Title: TSFM – Elongation factor Ts, mitochondrial, Cricetulus griseus [G3HW62]

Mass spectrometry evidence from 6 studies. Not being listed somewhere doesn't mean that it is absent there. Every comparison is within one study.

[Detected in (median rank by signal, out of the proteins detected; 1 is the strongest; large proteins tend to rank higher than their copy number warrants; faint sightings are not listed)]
CHO-K1GS cells  rank 820 of 4700 (1 study)
CHO-K1 cells  rank 850 of 4400 (3 studies, 790 to 1400)
V79 cells  rank 880 of 2200 (1 study)
CHO cells  rank 670 of 1100 (1 study)

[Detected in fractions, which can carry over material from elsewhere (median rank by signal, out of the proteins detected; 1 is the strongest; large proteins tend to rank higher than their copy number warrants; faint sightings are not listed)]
CHO cells, subcellular fractions pooled  rank 740 of 4600 (1 study)

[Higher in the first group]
concentrated feed (hyperosmolality) vs control medium addition, day 8 [CHO DP-12 cells in fed-batch suspension culture, day 8]: 1.9x (n=4)